**Rattus norvegicus Ghr (Growth hormone receptor)**

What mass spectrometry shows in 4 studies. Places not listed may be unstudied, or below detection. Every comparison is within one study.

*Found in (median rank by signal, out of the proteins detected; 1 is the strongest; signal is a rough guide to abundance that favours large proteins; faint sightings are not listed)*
* INS-1E cells  no. 5800 of 10000 (1 study)

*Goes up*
* pregnancy (day 18 of gestation) vs non-pregnant — liver of adult female Wistar rats — 2.5-fold (n=7)

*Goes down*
* thapsigargin 200 nM (16 h) vs untreated — rat INS-1E insulinoma cells — 2.5-fold (n=2)
* thapsigargin 200 nM (24 h) vs untreated — rat INS-1E insulinoma cells — 3-fold (n=2)
* Tbx18 transduction vs GFP transduction — neonatal rat ventricular myocytes in culture — 1.4-fold (n=5)